Cobll1 (Cordon-bleu protein-like 1), Mus musculus (entries 1 to 212 of 425)

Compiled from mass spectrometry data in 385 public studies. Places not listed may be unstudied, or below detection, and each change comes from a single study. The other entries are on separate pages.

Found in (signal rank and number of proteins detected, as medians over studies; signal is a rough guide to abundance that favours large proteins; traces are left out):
* MH22a cells: no. 220 of 6300 (1 study)
* podocytes: no. 470 of 7400 (1 study)
* ML-1 cells: no. 600 of 7000 (1 study)
* KPK cells: no. 490 of 3700 (1 study)
* forebrain: no. 720 of 7600 (1 study)
* mini-oocytes: no. 780 of 6000 (1 study)
* B16-F10 cells: no. 880 of 7400 (1 study)
* submandibular gland: no. 640 of 3900 (1 study)
* lung tumor-derived cells: no. 450 of 1800 (1 study)
* E0771 cells: no. 830 of 6000 (1 study)
* KP-1 cells: no. 670 of 3600 (1 study)
* RIL-175 cells: no. 490 of 1900 (1 study)
* aortic arch: no. 480 of 1700 (1 study)
* cancer-associated fibroblasts: no. 890 of 5500 (1 study)
* LLC cells: no. 910 of 5500 (1 study)
* brain endothelial cells: no. 750 of 3700 (6 studies, 300 to 1100)
* sublingual gland: no. 780 of 3900 (1 study)
* middle cerebral artery: no. 410 of 1100 (1 study)
* heart left ventricle: no. 900 of 4700 (2 studies, 760 to 1000)
* mast cells: no. 1100 of 6600 (1 study)
* nucleus pulposus: no. 910 of 4300 (1 study)
* C2C12 cells: no. 1200 of 7200 (1 study)
* pancreas: no. 1200 of 7000 (3 studies, 330 to 2100)
* intestinal crypts: no. 910 of 4100 (1 study)
* gastric epithelial cells: no. 990 of 4400 (1 study)
* full-grown oocytes: no. 850 of 3200 (2 studies, 730 to 980)
* alveolar type 2 cells: no. 920 of 3700 (1 study)
* left atrium: no. 1100 of 5300 (2 studies, 870 to 1400)
* right atrium: no. 1100 of 5500 (2 studies, 880 to 1400)
* lung fibroblasts: no. 1300 of 7100 (1 study)
* NIH-3T3 cells: no. 1100 of 4900 (7 studies, 530 to 1800)
* kidney tubules: no. 1300 of 6100 (2 studies, 790 to 1700)
* hepatoma cells: no. 1600 of 8600 (1 study)
* muscle stem cells: no. 1300 of 5900 (2 studies, 1200 to 1300)
* kidney: no. 1200 of 5100 (24 studies, middle half 720 to 1400)
* stomach: no. 1500 of 7700 (3 studies, 1200 to 2800)
* hepatocytes: no. 1100 of 3900 (5 studies, 460 to 2100)
* lacrimal gland: no. 670 of 1500 (1 study)
* late 1-cell embryo: no. 1300 of 5200 (2 studies, 1200 to 1400)
* MII oocytes: no. 1300 of 5200 (3 studies, 1300 to 1700)
* Renca cells: no. 540 of 920 (1 study)
* oocytes: no. 1100 of 3600 (5 studies, 500 to 1400)
* glomeruli: no. 1800 of 9700 (1 study)
* late 2-cell embryo: no. 1300 of 5200 (2 studies, 1200 to 1400)
* right ventricle: no. 1300 of 4800 (4 studies, 710 to 1900)
* natural killer cells: no. 1300 of 4600 (1 study)
* LM3 cells: no. 1400 of 5800 (1 study)
* spleen B cells: no. 1500 of 5900 (2 studies, 1300 to 1700)
* renal proximal tubule cells: no. 880 of 2000 (1 study)
* skin fibroblasts: no. 1400 of 5400 (1 study)
* sciatic nerve: no. 1600 of 6700 (4 studies, 650 to 2500)
* kidney cortex: no. 810 of 1700 (2 studies, 650 to 970)
* B16 cells: no. 1500 of 5600 (1 study)
* liver: no. 1400 of 4800 (83 studies, middle half 850 to 1800)
* 1-cell embryo: no. 990 of 2500 (1 study)
* B cells: no. 1700 of 6800 (2 studies, 1300 to 2100)
* pancreatic cancer cells: no. 1700 of 7100 (1 study)
* CLU177 cells: no. 1300 of 4100 (1 study)
* MPC3 cells: no. 1000 of 2500 (1 study)
* primary hepatocytes: no. 1500 of 4900 (2 studies, 1100 to 1800)
* Pfa1 cells: no. 1300 of 4100 (1 study)
* left ventricle: no. 1500 of 4700 (6 studies, 770 to 1900)
* intestine: no. 1900 of 7600 (3 studies, 1400 to 3300)
* colon epithelial cells: no. 1500 of 4700 (5 studies, 650 to 2200)
* tenocytes: no. 1700 of 6200 (1 study)
* CD8+ T cells: no. 1800 of 6700 (5 studies, 1200 to 4300)
* subcutaneous adipose tissue: no. 2100 of 8700 (1 study)
* heart: no. 1400 of 3900 (27 studies, middle half 940 to 1900)
* cardiomyocytes: no. 1800 of 5800 (2 studies, 490 to 3000)
* NCU10K cells: no. 1400 of 3600 (1 study)
* pancreatic islets: no. 2000 of 7200 (4 studies, 1200 to 2700)
* glomerulus: no. 1700 of 5100 (4 studies, 1700 to 2400)
* gonadal adipose tissue: no. 1900 of 6400 (1 study)
* dorsal root ganglion: no. 2200 of 7900 (3 studies, 1100 to 3700)
* primary myoblasts: no. 1900 of 6000 (1 study)
* heart infarct border zone: no. 1300 of 2900 (1 study)
* peritoneal exudate cells: no. 1700 of 4700 (1 study)
* lung: no. 1900 of 5800 (17 studies, middle half 1200 to 2400)
* pericytes: no. 1800 of 5000 (1 study)
* iKras PDAC cells: no. 1800 of 5100 (1 study)
* peritoneal mast cells: no. 1800 of 4700 (1 study)
* lung adenocarcinoma cells: no. 2000 of 5500 (1 study)
* kidney glomerulus: no. 2500 of 8800 (1 study)
* embryonic fibroblasts: no. 2200 of 6400 (20 studies, middle half 1600 to 2800)
* large intestine: no. 2300 of 7300 (1 study)
* bEnd.3 cells: no. 2100 of 5600 (1 study)
* activated B cells: no. 2500 of 7800 (2 studies, 1800 to 3100)
* visceral adipose tissue: no. 2200 of 6300 (2 studies, 2000 to 2400)
* 2-cell embryo: no. 1300 of 2200 (1 study)
* cortical thymic epithelial cells: no. 1600 of 2900 (1 study)
* diaphragm: no. 2300 of 6100 (1 study)
* reprogrammed hepatocytes: no. 1800 of 3800 (1 study)
* paw skin: no. 2500 of 6900 (2 studies, 1400 to 3500)
* Paneth cells (Mus musculus with Salmonella enterica): no. 2000 of 4600 (1 study)
* pancreatic cancer organoids: no. 2100 of 5100 (1 study)
* aorta: no. 2000 of 4400 (3 studies, 1700 to 2400)
* MEF cells: no. 2200 of 5100 (1 study)
* colon epithelium (Mus musculus with Citrobacter rodentium): no. 2500 of 6300 (1 study)
* cerebellum: no. 2200 of 5100 (2 studies, 2100 to 2400)
* Paneth cells: no. 2100 of 4600 (1 study)
* spleen: no. 2800 of 8100 (5 studies, 1200 to 5700)
* spinal cord neural stem cells: no. 2300 of 5400 (1 study)
* small cell lung cancer cells: no. 2400 of 5700 (1 study)
* subcutaneous white adipose tissue: no. 2700 of 7100 (2 studies, 2300 to 3100)
* cecum: no. 2100 of 4200 (1 study)
* mIMCD-3 cells: no. 2300 of 5100 (2 studies, 1300 to 3300)
* embryo: no. 2400 of 5400 (2 studies, 1100 to 3700)
* Hepa 1-6 cells: no. 2600 of 6100 (2 studies, 2200 to 3000)
* lung tumor: no. 2400 of 5000 (2 studies, 1700 to 3000)
* calvarial osteoblasts: no. 2400 of 4800 (1 study)
* gonadal white adipocytes: no. 3000 of 7600 (1 study)
* spinal cord stem cell cultures: no. 3000 of 7700 (1 study)
* GT1-7 cells: no. 2100 of 3700 (1 study)
* epididymal white adipose tissue: no. 2600 of 5500 (4 studies, 1400 to 2600)
* AML12 cells: no. 2200 of 4100 (3 studies, 1600 to 2300)
* astrocytes: no. 3000 of 6800 (2 studies, 2700 to 3300)
* cortical astrocytes: no. 2900 of 6500 (1 study)
* Pfa1 embryonic fibroblasts: no. 1900 of 2800 (1 study)
* distal colon: no. 2800 of 6000 (1 study)
* proximal colon: no. 2800 of 5900 (1 study)
* ovary: no. 3000 of 6900 (2 studies, 1800 to 4300)
* fibroblasts: no. 2900 of 6400 (2 studies, 1500 to 4400)
* circle of Willis: no. 2300 of 4000 (1 study)
* retina: no. 3200 of 7700 (1 study)
* posterior presomitic mesoderm: no. 3300 of 7800 (1 study)
* thoracic aorta: no. 3300 of 7900 (1 study)
* kidney medullary cells: no. 2400 of 4200 (1 study)
* intestinal epithelial cells: no. 3200 of 7300 (1 study)
* Th2 cells: no. 3300 of 7200 (2 studies, 3200 to 3400)
* hippocampus: no. 3200 of 6700 (4 studies, 3000 to 4700)
* brown adipose tissue: no. 2700 of 4700 (5 studies, 1100 to 3200)
* testis: no. 3400 of 7200 (5 studies, 2400 to 3500)
* T-cell blasts: no. 2600 of 4100 (1 study)
* thalamus: no. 3800 of 8800 (1 study)
* cortical GFP-negative cells: no. 2800 of 4700 (1 study)
* colon (Mus musculus with Citrobacter rodentium): no. 2900 of 4700 (1 study)
* small intestine: no. 3200 of 6000 (2 studies, 2500 to 4000)
* marginal zone B cells: no. 2900 of 4900 (1 study)
* splenic marginal zone B cells: no. 2900 of 4900 (1 study)
* blastocyst: no. 2800 of 4400 (3 studies, 2400 to 3100)
* ileum: no. 3300 of 6100 (1 study)
* midbrain: no. 3100 of 5100 (1 study)
* MutuDC cells: no. 3500 of 6400 (1 study)
* MIN6 cells: no. 4000 of 8300 (1 study)
* colon: no. 4000 of 8200 (4 studies, 2800 to 5000)
* anterior presomitic mesoderm: no. 3900 of 7800 (1 study)
* brain: no. 3700 of 7100 (10 studies, middle half 3000 to 4500)
* cytotoxic T cells: no. 3600 of 6600 (5 studies, 2900 to 4400)
* cortex: no. 3600 of 6700 (1 study)
* somites: no. 4000 of 7800 (1 study)
* spermatogonia: no. 4000 of 7300 (1 study)
* soleus muscle: no. 3300 of 5000 (3 studies, 3000 to 3400)
* adipose tissue: no. 3900 of 6500 (1 study)
* skeletal muscle: no. 4100 of 6500 (3 studies, 2100 to 5400)
* striatum: no. 4600 of 7800 (3 studies, 2700 to 5400)
* thymus: no. 4800 of 8000 (1 study)
* T cells: no. 4800 of 7400 (1 study)
* cerebral cortex: no. 5200 of 7700 (2 studies, 4600 to 5700)
* blood progenitor cells: no. 5500 of 8300 (1 study)

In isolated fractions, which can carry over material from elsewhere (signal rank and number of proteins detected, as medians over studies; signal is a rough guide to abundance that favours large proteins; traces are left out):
* brain endothelial cells, extracellular vesicles: no. 53 of 4900 (1 study)
* liver, post-nuclear supernatant: no. 320 of 3800 (1 study)
* kidney, integral membranes: no. 250 of 1700 (1 study)
* prostate dorsolateral lobe, extracellular matrix: no. 300 of 1200 (1 study)
* heart, membranes: no. 660 of 4900 (1 study)
* MC38 cells, culture medium: no. 500 of 1800 (1 study)
* liver, mitochondria: no. 550 of 2000 (1 study)
* kidney, nuclear extract: no. 1000 of 7200 (1 study)
* liver, extracellular matrix: no. 670 of 2800 (1 study)
* iKras PDAC cells, OOPS organic phase: no. 660 of 2600 (1 study)
* C2C12 cells, cytoplasm: no. 1200 of 6900 (1 study)
* liver, nuclear extract: no. 1200 of 6500 (1 study)
* T-cell blasts, T-cell immunological synaptosomes: no. 900 of 3300 (1 study)
* liver, cytoplasm: no. 1300 of 6600 (1 study)
* heart left ventricle, soluble fraction: no. 1100 of 3800 (1 study)
* bone marrow, cytoplasm: no. 2000 of 8000 (1 study)
* lung, nuclear extract: no. 2000 of 7400 (1 study)
* brain microvessels, microvascular fragments: no. 2200 of 9100 (1 study)

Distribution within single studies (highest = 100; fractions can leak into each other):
* kidney 100, liver 54, brain 28
* late 2-cell embryo 100, late 1-cell embryo 100, MII oocytes 93, 4-cell embryo 74, down to blastocyst 45
* kidney 100, liver 65, brain 24
* kidney 100, liver 59, heart 39, stomach 35, down to spleen 6
* sciatic nerve 100, paw skin 35, dorsal root ganglion 21, dorsal spinal cord 8
* septum 100, cerebellum 80, tectum 60, olfactory bulb 47, down to hippocampus 34

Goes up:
* primary B cells from mouse lymph nodes | MYCi361 vs untreated, both activated | 1.6-fold (n=3)
* splenic CD23+ B cells from mice, purified and stimulated in vitro | TLR9 ligand added vs none, in wild-type B cells stimulated with anti-IgM and anti-CD40 | 1.3-fold (n=4)
* splenic CD23+ B cells from mice, purified and stimulated in vitro | TLR9 ligand added vs none, in Rock1 knockout B cells stimulated with anti-IgM and anti-CD40 | 1.4-fold (n=4)
* sorted CD45-intermediate B220-intermediate IgM-negative pro- and pre-B cell precursors from bone marrow of mice | leukemia with heterozygous mutant IL7R vs control pro/pre-B cells | 3.6-fold (n=3)
* primary CD4+ T cells from mice transduced with a Foxk1 vector vs primary CD4+ T cells from mice transduced with an empty vector | FOXK1 overexpression vs empty vector, both activated with CD3/CD28 for 24 h | 1.9-fold (n=4)
* primary CD4+ T cells from mice transduced with a Foxk1 vector vs primary CD4+ T cells from mice transduced with an empty vector | FOXK1 overexpression vs empty vector, both activated with CD3/CD28 for 48 h | 2.1-fold (n=4)
* mouse CD8 T cells activated and expanded in culture for 8 days | Dot1l knockout vs wild type | 2.1-fold (n=4)
* mouse CD8 T cells activated and expanded in culture for 8 days | SGC-0946 vs DMSO | 1.6-fold (n=4)
* CD8+ T cells from wild-type mice | CD3/CD28 stimulation for 48 h vs not stimulated, Foxk1 knockout | 1.8-fold (n=4)
* EpCAM+ colonic epithelial cells sorted from distal colon of C57BL/6 mice | C. rodentium-attached vs non-attached cells, wild-type infection at 6 dpi | 1.3-fold (n=3)
* cultured mouse cells with wild-type ZNG1 | Beng50 vs untreated, wild-type cells | 8.2-fold (n=4)
* ultrapure mitochondria isolated from hearts of 17-week-old mice | Ssbp1 knockout vs control | 1.8-fold (n=5)
* inguinal white adipose tissue of adult male C57BL/6J mice | high-fat diet-induced obesity vs chow-fed control | 2.1-fold (n=5)
* kidney of C57BL/6J mice | 4 weeks vs 1 week of age | 2.1-fold (n=10)
* Lin-negative leukemia stem cells sorted from spleens of leukemic mice | Slc6a6 (TauT) knockout vs wild type | 1.6-fold (n=5)
* cytoplasmic fraction of livers from 3-month-old C57BL/6 mice | p62 S351A knock-in vs p62 wild type, both with hepatocyte Atg7 knockout | 1.9-fold
* cytoplasmic fraction of livers from 3-month-old C57BL/6 mice | p62 T352A knock-in vs p62 wild type, both with hepatocyte Atg7 knockout | 2-fold
* liver of mice | long-acting glucagon analogue vs vehicle, chow diet | 1.6-fold (n=4)
* quiescent primary lung fibroblasts from mice, grown to confluence in culture | 450 mOsm/l medium vs 350 mOsm/l control, both at 37 °C | 1.4-fold (n=2)
* cultured primary mouse mast cells | IgE and IL-4 vs untreated | 1.7-fold (n=4)
* cultured primary mouse mast cells | IgE and IL-33 vs untreated | 1.5-fold (n=4)
* mouse embryonic fibroblast (MEF) cells | osmotic stress (sucrose 450 mosm/L, 24 h) vs control medium, both mock transfected | 3.1-fold (n=5)
* mouse embryonic fibroblast (MEF) cells | osmotic stress (sucrose 450 mosm/L, 24 h) vs control medium, both Bpgm knockdown | 3.8-fold (n=5)
* mouse NIH-3T3 fibroblasts | valinomycin vs vehicle | 2.4-fold (n=3)
* spleen of C57BL/6J mice | 4 weeks vs 1 week of age | 2.1-fold (n=10)
* subcutaneous white adipose tissue of adult male C57BL/6 mice | high-fat diet vs control diet | 1.7-fold (n=6)

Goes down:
* secreted proteins in concentrated culture supernatant of mouse 9091 pancreatic cancer cells | trametinib plus nintedanib (3 days) vs untreated | 2.1-fold (n=3)
* secreted proteins in concentrated culture supernatant of mouse 9091 pancreatic cancer cells | trametinib plus nintedanib (7 days) vs untreated | 2-fold (n=3)
* primary B cells from mouse lymph nodes, activated in culture | LPS + IL-4 stimulation vs naive | 2.9-fold (n=3)